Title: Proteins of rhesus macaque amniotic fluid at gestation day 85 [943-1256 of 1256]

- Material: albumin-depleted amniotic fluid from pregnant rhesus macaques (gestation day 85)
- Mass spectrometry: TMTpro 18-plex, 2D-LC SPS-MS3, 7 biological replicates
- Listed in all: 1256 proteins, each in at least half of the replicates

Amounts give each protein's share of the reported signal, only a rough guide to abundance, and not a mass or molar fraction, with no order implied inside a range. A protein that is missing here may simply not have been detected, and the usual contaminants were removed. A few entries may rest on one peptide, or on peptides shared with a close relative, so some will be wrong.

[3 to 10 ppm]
- A0A5F7ZTH7 Tropomyosin alpha-3 chain
- A0A5F8A6E2 Ig-like domain-containing protein
- A0A5F8APL6 Ig-like domain-containing protein
- ACO1 Cytoplasmic aconitate hydratase [A0A5F8AQZ5]
- ADAMTS8 ADAM metallopeptidase with thrombospondin type 1 motif 8 [F7FFM2]
- ADM Pro-adrenomedullin [A0A5F7ZL85]
- ALDH1A1 Aldehyde dehydrogenase 1 family member A1 [A0A5F7ZL92]
- ANGPTL3 Angiopoietin like 3 [A0A5F8ASA0]
- AP1B1 AP complex subunit beta [F7FHI8]
- AP2A1 AP-2 complex subunit alpha [F6PL31]
- ARCN1 Coatomer subunit delta [H9Z8P1]
- ARPC3 Actin-related protein 2/3 complex subunit 3 [F7H998]
- ASGR2 Asialoglycoprotein receptor 2 [A0A1D5QEX7]
- ATP6AP1 ATPase H+ transporting accessory protein 1 [I2CYP6]
- BPIFA4 BPI1 domain-containing protein [A0A1D5RI97]
- BST1 ADP-ribosyl cyclase/cyclic ADP-ribose hydrolase [F6QEZ3]
- CADM3 Cell adhesion molecule 3 [G7ME45]
- CAMK2D Calcium/calmodulin-dependent protein kinase [A0A1D5QWP9]
- CAPZA1 F-actin-capping protein subunit alpha [A0A1D5QXE4]
- CCT3 T-complex protein 1 subunit gamma [G7MDZ6]
- CD276 CD276 molecule [A0A5F8AUA7]
- CHODL Chondrolectin [G7MNC1]
- CPXM1 Carboxypeptidase X, M14 family member 1 [G7N2T2]
- CRABP2 Cellular retinoic acid-binding protein 2 [F7AFL8]
- CSF1 Macrophage colony-stimulating factor 1 [F7HQ06]
- CUBN Cubilin [F7GN59]
- DCBLD1 Discoidin, CUB and LCCL domain containing 1 [F6TGP3]
- DDAH1 Dimethylargininase [F7GSV4]
- DNAJC3 DnaJ heat shock protein family (Hsp40) member C3 [A0A1D5Q2M0]
- EEF1B2 Elongation factor 1-beta [I0FGN5]
- EML2 HELP domain-containing protein [A0A1D5R3D6]
- ENPP1 Ectonucleotide pyrophosphatase/phosphodiesterase 1 [F7GPN9]
- ENPP3 Ectonucleotide pyrophosphatase/phosphodiesterase 3 [F6TH66]
- EPHA4 Receptor protein-tyrosine kinase [A0A1D5QL11]
- ESD S-formylglutathione hydrolase [F6Z3Y0]
- ETF1 Eukaryotic peptide chain release factor subunit 1 [F7CTK0]
- F7BC73 ADH_zinc_N domain-containing protein
- F7FG46 Thioredoxin domain-containing protein 12
- F7H566 Purine nucleoside phosphorylase
- FAH Fumarylacetoacetase [A0A5F7ZA43]
- FKBP4 Peptidylprolyl isomerase [A0A5K1TZ51]
- FOLH1 Folate hydrolase 1 [F7FA05]
- GDF6 Growth differentiation factor 6 [A0A5F7ZJV3]
- GMFB Glia maturation factor [F7FI83]
- GNB2 G protein subunit beta 2 [H9Z7W5]
- GNPDA1 Glucosamine-6-phosphate isomerase [A0A1D5R8R9]
- GOT1 Aspartate aminotransferase [H9EVG6]
- GPNMB Glycoprotein nmb [A0A5F8AQV7]
- H1-5 H1.5 linker histone, cluster member [G7MR94]
- H2BC5 Histone H2B [A0A1D5R0R7]
- ICOSLG Uncharacterized protein [F7BC56]
- JCHAIN Joining chain of multimeric IgA and IgM [A0A5F7ZI29]
- KLK8 Kallikrein related peptidase 8 [A0A5F7Z9J1]
- KPNB1 Karyopherin subunit beta 1 [F7AQQ3]
- LALBA Lactose synthase B protein [F6X0Y7]
- LASP1 LIM and SH3 domain protein 1 [F7CPT5]
- LCAT Lecithin-cholesterol acyltransferase [A0A5F7ZTF0]
- LOC114674161 Galectin [A0A5F7Z7C8]
- LOC703642 Cystatin domain-containing protein [A0A1D5QX39]
- LOC713027 Alpha-amylase [F7GYU4]
- LSAMP Limbic system associated membrane protein [F7FED6]
- MASP2 MBL associated serine protease 2 [F6SW75]
- MATN3 Matrilin 3 [F7GV78]
- MGAM Maltase-glucoamylase [A0A5F8ARY6]
- MGAT2 Alpha-1,6-mannosyl-glycoprotein 2-beta-N-acetylglucosaminyltransferase [A0A5F7ZB87]
- MGP Matrix Gla protein [A0A1D5QG79]
- MIF Macrophage migration inhibitory factor [Q6DN04]
- MMP10 Matrix metallopeptidase 10 [H9H491]
- MMP11 Matrix metallopeptidase 11 [H9H3A5]
- MMP7 Matrix metallopeptidase 7 [F7FE85]
- NCAM2 Neural cell adhesion molecule 2 [A0A5F7ZYZ2]
- NCL Nucleolin [H9H3Z4]
- NEGR1 Neuronal growth regulator 1 [F7HQB1]
- PECAM1 Platelet and endothelial cell adhesion molecule 1 [A0A5F7Z8X0]
- PHPT1 14 kDa phosphohistidine phosphatase [H9ER03]
- PLAUR Plasminogen activator, urokinase receptor [F6Q0C7]
- PM20D1 Peptidase M20 domain containing 1 [A0A5F7ZJ41]
- PODXL Podocalyxin [A0A5F7ZB91]
- PPP2R2A Serine/threonine-protein phosphatase 2A 55 kDa regulatory subunit B [A0A1D5Q7K8]
- PROC Vitamin K-dependent protein C [A0A1D5QSH6]
- PROM1 Prominin 1 [F7DVV0]
- PSMA2 Proteasome subunit alpha type [A0A1D5QZ56]
- PSMA5 Proteasome subunit alpha type [I0FTI7]
- PSMB3 Proteasome subunit beta [A0A1D5QJA3]
- PTGES3 Prostaglandin E synthase 3 [A0A1D5QBR2]
- PTPA Serine/threonine-protein phosphatase 2A activator [A0A1D5Q161]
- RACK1 Guanine nucleotide binding protein beta polypeptide 2-like 1 [G7MV11]
- RDX Radixin [F6VZ13]
- REXO2 Oligoribonuclease, mitochondrial [F6UYS2]
- RNPEP Arginyl aminopeptidase [F6TYZ5]
- RTN4RL2 Reticulon-4 receptor-like 2 [F7GD14]
- SCGB2A1 Secretoglobin family 2A member 1 [G7NCU8]
- SFTPA1 Pulmonary surfactant-associated protein A [Q9TUC5]
- SIAE Sialic acid acetylesterase [A0A5F7ZPY6]
- SLC44A4 Choline transporter-like protein [F7EZR6]
- SLIT3 Slit guidance ligand 3 [A0A5F7ZVD5]
- SOD2 Superoxide dismutase [Mn], mitochondrial [Q8HXP2]
- SUSD5 Sushi domain containing 5 [F7AR46]
- SYNCRIP Synaptotagmin binding cytoplasmic RNA interacting protein [F7FEN2]
- TCP1 T-complex protein 1 subunit alpha [F6T521]
- TMSB10 Thymosin beta 10 [A0A5F8A2J6]
- TNFRSF14 TNF receptor superfamily member 14 [F7G9S8]
- TNFRSF1A Tumor necrosis factor receptor superfamily member 1A [A0A1D5QSM0]
- TPM1 Tropomyosin 1 [A0A5F7ZB74]
- TPP1 Tripeptidyl-peptidase 1 [F7BXH4]
- TSG101 Tumor susceptibility 101 [G7NDS4]
- TWF1 Twinfilin actin binding protein 1 [A0A1D5Q8A4]
- UBE2V1 Plasmanylethanolamine desaturase 1 [A0A5F7ZIG2]
- USP14 Ubiquitin carboxyl-terminal hydrolase [A0A1D5QG07]
- WNT5B Protein Wnt [F7BGU5]

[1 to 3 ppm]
- A0A1D5Q4P2 IGv domain-containing protein
- A0A5F7ZX70 Ig-like domain-containing protein
- A0A5F7ZXR4 M20_dimer domain-containing protein
- A0A5F8AL51 Ig-like domain-containing protein
- A0A5F8ATP7 Ig-like domain-containing protein
- ALDH3A1 Aldehyde dehydrogenase [A0A1D5QSR3]
- ANGPT2 Angiopoietin-2 [F6QXG0]
- AP2B1 AP complex subunit beta [F6WBY8]
- ART3 NAD(P)(+)--arginine ADP-ribosyltransferase [A0A5F8AMS9]
- ATIC Bifunctional purine biosynthesis protein ATIC [G7N8U6]
- ATP1B1 Sodium/potassium-transporting ATPase subunit beta [F7GY84]
- BAIAP2 Brain-specific angiogenesis inhibitor 1-associated protein 2 [H9ERP2]
- BCAT1 Branched-chain-amino-acid aminotransferase [A0A1D5RD81]
- BOC BOC cell adhesion associated, onco regulated [F6YNM0]
- BPIFB6 BPI fold containing family B member 6 [F6PLT3]
- BROX BRO1 domain-containing protein BROX [F6V547]
- C20H16orf89 Chromosome 20 C16orf89 homolog [A0A5F7Z7T4]
- CA6 Carbonic anhydrase [F7GGG0]
- CACNA2D1 Calcium voltage-gated channel auxiliary subunit alpha2delta 1 [A0A1D5QVR4]
- CAPZA2 F-actin-capping protein subunit alpha [A0A5F8A4P7]
- CAVIN1 Caveolae associated protein 1 [G7NIL2]
- CBR1 Carbonyl reductase (NADPH) [A0A5F7ZD02]
- CCT2 T-complex protein 1 subunit beta [F6PJP5]
- CCT5 T-complex protein 1 subunit epsilon [A0A1D5Q8I4]
- CCT7 T-complex protein 1 subunit eta [A0A1D5RDC8]
- CDC37 Hsp90 co-chaperone Cdc37 [A0A5F7ZMB1]
- CHMP2A Charged multivesicular body protein 2A [F7HNZ9]
- CIB1 Calcium and integrin binding 1 [G7MVY1]
- CLIC3 Chloride intracellular channel protein [F7EEV4]
- CLIC5 Chloride intracellular channel protein [F7E2U2]
- CLN5 Uncharacterized protein [A0A5F7ZD13]
- CLPS Colipase [A0A1D5RKG0]
- CNTFR Ciliary neurotrophic factor receptor [F7HC46]
- COL2A1 Collagen type II alpha 1 chain [F7B3R3]
- COPB2 Coatomer subunit beta' [H9EP74]
- CPN1 Carboxypeptidase N subunit 1 [F6XVC9]
- CRELD1 Protein disulfide-isomerase [A0A1D5R8W2]
- CTNNA1 Catenin alpha 1 [F7DN38]
- CTNNB1 Catenin beta-1 [F7GNE4]
- CTSF Cathepsin F [A0A5F7ZFY1]
- CTSV Cathepsin V [F6U683]
- DCBLD2 Discoidin, CUB and LCCL domain containing 2 [F7HMP8]
- DLD Dihydrolipoyl dehydrogenase [A0A1D5Q7R9]
- DNER Delta/notch like EGF repeat containing [F6UXR7]
- EMILIN1 EMILIN-1 [I0FH97]
- EPHA7 Receptor protein-tyrosine kinase [G7MPY1]
- FASN Fatty acid synthase [F6PYE7]
- FGFR2 Fibroblast growth factor receptor [G7N1A1]
- FKBP2 Peptidylprolyl isomerase [A0A1D5QSN2]
- GARS1 Glycine--tRNA ligase [H9FSS9]
- GLB1 Beta-galactosidase [A0A1D5RDB4]
- GLTP Glycolipid transfer protein [H9H4B1]
- GOT2 Aspartate aminotransferase [F6UDV1]
- GSTM3 Glutathione transferase [A0A5F8ATQ8]
- HDLBP High density lipoprotein binding protein [F6R3Z3]
- HLA-E Major histocompatibility complex, class I, E [A0A1D5Q1T4]
- HNRNPA1 Heterogeneous nuclear ribonucleoprotein A1 [Q28521]
- HNRNPA2B1 Heterogeneous nuclear ribonucleoproteins A2/B1 [F6QE81]
- HNRNPD Heterogeneous nuclear ribonucleoprotein D0 isoform a [F7AVH8]
- HNRNPL Heteroous nuclear ribonucleoprotein L [A0A5F8A4A2]
- HSPD1 60 kDa heat shock protein, mitochondrial [H9FTU5]
- HSPH1 Heat shock protein 105 kDa [F6S529]
- IGSF1 Immunoglobulin superfamily member 1 [F6TRX2]
- IL36RN Interleukin-1 [F7E955]
- ITFG1 Integrin alpha FG-GAP repeat containing 1 [F6RCT6]
- ITGA1 Integrin subunit alpha 1 [F7GLS1]
- JAM3 Junctional adhesion molecule 3 [F7DYQ9]
- KCTD12 BTB/POZ domain-containing protein KCTD12 [I2CWE4]
- KIAA0319L KIAA0319 like [A0A5F7ZCZ6]
- KIRREL1 Kirre like nephrin family adhesion molecule 1 [A0A1D5RJD1]
- KLK11 Kallikrein related peptidase 11 [A0A5F7ZF33]
- KLK13 Peptidase S1 domain-containing protein [F6XIU0]
- LDLR Low density lipoprotein receptor [A0A1D5QX54]
- LMNB2 Lamin B2 [A0A5F8A330]
- LMO7 LIM domain 7 [A0A5F8A9E0]
- LOC114677048 Peptidase S1 domain-containing protein [F6X2B2]
- LOC699388 Enolase-phosphatase E1 [A0A1D5RKR7]
- LOC701715 C-type lectin domain-containing protein [A0A5F7ZYI2]
- LOC709273 Metallothionein [A0A5F7Z9H2]
- LOC711318 40S ribosomal protein S12 [F6SGN0]
- LOXL3 Lysyl oxidase homolog [F6Y815]
- LRP2 LDL receptor related protein 2 [A0A5F8ALS4]
- LRRC15 Leucine rich repeat containing 15 [F7FSB9]
- MAN1B1 alpha-1,2-Mannosidase [F7GR74]
- MAN1C1 alpha-1,2-Mannosidase [F6SE05]
- MANSC1 MANSC domain containing 1 [A0A1D5R7E9]
- MYOF Myoferlin [F7EFN9]
- NAGK N-acetyl-D-glucosamine kinase [F6WHT9]
- NCKAP1 NCK associated protein 1 [H9FP06]
- NFASC Neurofascin [A0A5F7ZF69]
- NIT2 Nitrilase family member 2 [A0A1D5QLX2]
- NSFL1C NSFL1 cofactor p47 [F6XMH7]
- NTM Neurotrimin [H9FV42]
- OXT Oxytocin/neurophysin I prepropeptide [F7AXI7]
- PADI1 Protein-arginine deiminase [A0A5F8A7X0]
- PAFAH1B1 Platelet-activating factor acetylhydrolase IB subunit alpha [F7DQK2]
- PAICS AIRC domain-containing protein [F7HIN5]
- PCBP1 Poly(rC)-binding protein 1 [G7NA92]
- PCDH1 Protocadherin 1 [A0A1D5RCF2]
- PDGFD Platelet-derived growth factor D [I0FL09]
- PDXK Pyridoxal kinase [H9EWM2]
- PGM2 Phosphoglucomutase-2 [H9EV43]
- PITHD1 PITH domain containing 1 [F7CKL5]
- PITPNA Phosphatidylinositol transfer protein alpha [A0A1D5RK10]
- PKP1 Plakophilin 1 [F6ZE57]
- PLBD1 Phospholipase B-like [F6TC57]
- PLD3 Phospholipase D family member 3 [F6W2K4]
- PRCP Prolylcarboxypeptidase [A0A1D5QEN9]
- PRDX3 Peroxiredoxin 3 [A0A1D5Q4H6]
- PRSS27 Serine protease 27 [A0A5F7ZFP3]
- PSMB4 Proteasome subunit beta [F7H4P3]
- PSMD11 Proteasome 26S subunit, non-ATPase 11 [A0A5F8A6A7]
- PSME2 Proteasome activator subunit 2 [A0A1D5QTZ7]
- PTBP1 Polypyrimidine tract-binding protein 1 [A0A1D5Q2N4]
- PTPRD Protein-tyrosine-phosphatase [A0A5F8A4T4]
- PTPRM Protein-tyrosine-phosphatase [A0A1D5R8L1]
- PTX3 Pentraxin 3 [A0A5F8AKJ2]
- PYGB Alpha-1,4 glucan phosphorylase [F6RV29]
- QPCT Glutaminyl-peptide cyclotransferase [A0A5F7ZYW8]
- RAB14 Ras-related protein Rab-14 [F7G3Z8]
- RAB7A RAB7A, member RAS onco family [A0A5F7ZLL7]
- RALB Small monomeric GTPase [F7HHM7]
- RANBP1 RAN binding protein 1 [A0A1D5RHC9]
- RBMX Heterogeneous nuclear ribonucleoprotein G isoform 1 [H9FV03]
- RPN1 Dolichyl-diphosphooligosaccharide--protein glycosyltransferase subunit 1 [F7HFE5]
- SARS1 Serine--tRNA ligase [A0A1D5Q3H5]
- SEMA3A Semaphorin 3A [F6T171]
- SEMA4C Semaphorin 4C [F6SK54]
- SEPTIN7 Septin [F7DQR7]
- SGCE Epsilon-sarcoglycan [A0A5F8AF12]
- SLC38A10 Solute carrier family 38 member 10 [F7FG35]
- SLC9A3R1 Na(+)/H(+) exchange regulatory cofactor NHE-RF1 [F6TPX1]
- SORD Sorbitol dehydrogenase [F6XVN0]
- ST6GALNAC1 ST6 N-acetylgalactosaminide alpha-2,6-sialyltransferase 1 [F6YRJ5]
- STOM Erythrocyte band 7 integral membrane protein isoform a [H9Z680]
- TGFB2 Transforming growth factor beta [F6ZJX4]
- THBS4 Thrombospondin 4 [A0A1D5Q9V7]
- TMED4 Transmembrane emp24 domain-containing protein 4 [F7H512]
- TMEM132C Transmembrane protein 132C [F7HRK5]
- TMPRSS11B Transmembrane protease serine [A0A5F7ZTT2]
- TP53I3 Tumor protein p53 inducible protein 3 [F7BPI7]
- TPD52L2 TPD52 like 2 [A0A1D5QXB8]
- TPM4 Uncharacterized protein [A0A5F8AC84]
- TRHDE Thyrotropin releasing hormone degrading enzyme [F7G0I6]
- TRIM16 Tripartite motif containing 16 [F6W2V2]
- TXNL1 Thioredoxin like 1 [A0A1D5R8L9]
- UBE2K E2 ubiquitin-conjugating enzyme [F6U8R5]
- UGGT1 UDP-glucose glycoprotein glucosyltransferase 1 [F7EH28]
- VPS35 VPS35 retromer complex component [A0A5F8ADY1]
- XPNPEP1 X-prolyl aminopeptidase 1 [F6UTZ3]

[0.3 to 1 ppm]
- A0A5F7ZCW9 Ig-like domain-containing protein
- ADH5 S-(hydroxymethyl)glutathione dehydrogenase [A0A1D5Q1R6]
- AK2 Adenylate kinase 2, mitochondrial [A0A1D5RIB1]
- AKR1B10 Aldo-keto reductase family 1 member B10 [A0A1D5Q9E4]
- CELA3B Chymotrypsin-like elastase family member 3B [O19023]
- CFL2 Cofilin-2 [G7MXF7]
- CHAD Chondroadherin [A0A5F8A6P0]
- CILP Cartilage intermediate layer protein [F6YJ87]
- DPYSL3 Dihydropyrimidinase like 3 [A0A1D5R2B7]
- EPHA1 Receptor protein-tyrosine kinase [A0A5F8ANL5]
- EPHA2 Receptor protein-tyrosine kinase [A0A5F8AQ28]
- EPYC Epiphycan [F6UP41]
- F6UJ19 Glutathione S-transferase omega
- F7BJC5 Ig-like domain-containing protein
- F7HD93 SRCR domain-containing protein
- FUT11 Alpha-(1,3)-fucosyltransferase [F6SBQ9]
- GAA Alpha glucosidase [F7AD90]
- GFUS GDP-L-fucose synthase [F7FLX2]
- GKN1 BRICHOS domain-containing protein [A0A1D5R8H7]
- GLIPR2 GLI pathosis related 2 [F6WG42]
- GPM6A Glycoprotein M6A [G7MSC2]
- H9H467 Ig-like domain-containing protein
- HIST1H2BO Histone H2B [A0A5F8AKB8]
- HTRA4 HtrA serine peptidase 4 [F6WIZ9]
- MPO Myeloperoxidase [F7BAA9]
- MYH10 Myosin heavy chain 10 [A0A5F7ZJP4]
- MYOC Myocilin [F7GIJ0]
- NRCAM Neuronal cell adhesion molecule [F6V7H4]
- OLFM4 Olfactomedin 4 [F7H4W7]
- OS9 OS9 endoplasmic reticulum lectin [F6PU01]
- PLA2G7 Platelet-activating factor acetylhydrolase [F6SQA6]
- PLOD3 Procollagen-lysine 5-dioxygenase [A0A5F8ANC2]
- PPA1 Inorganic diphosphatase [F7F6W4]
- RPIA Ribose-5-phosphate isomerase [F7H8C8]
- SEMA3B Semaphorin 3B [F7GI41]
- SEZ6L2 Seizure 6-like protein 2 isoform 2 [H9FSV3]
- SLK Non-specific serine/threonine protein kinase [F6PXY9]
- TCN2 Transcobalamin 2 [F7G1U8]
- TEK Receptor protein-tyrosine kinase [F6VW12]
- THOP1 Thimet oligopeptidase 1 [A0A5F8APJ1]
- TUBB3 Tubulin beta chain [F6QAX2]
- TUBB4A Tubulin beta chain [A0A1D5QPK0]
- UFD1 Ubiquitin recognition factor in ER associated degradation 1 [F6SHN2]
- WDR83OS Alpha-mannosidase [F7BW43]

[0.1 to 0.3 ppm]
- A0A5F7ZPE0 Ig-like domain-containing protein
- CHL1 Cell adhesion molecule L1 like [A0A5F7ZBW5]
- EPHA5 Receptor protein-tyrosine kinase [F7GJT5]
- HNRNPA3 Heteroous nuclear ribonucleoprotein A3 [F7GPE6]
- IGHV3OR16-10 Immunoglobulin heavy variable 3/OR16-10 (non-functional) [A0A5F7ZVF3]
- IGHV7-4-1 Immunoglobulin heavy variable 7-4-1 [A0A5F7ZT89]
- NHLRC3 NHL repeat containing 3 [A0A5F8AJ24]
- PCSK1N Proprotein convertase subtilisin/kexin type 1 inhibitor [F7G8B6]
- PPP2R1B Protein phosphatase 2 scaffold subunit Abeta [A0A1D5QP36]
- TCHH Trichohyalin [A0A5F8A5E9]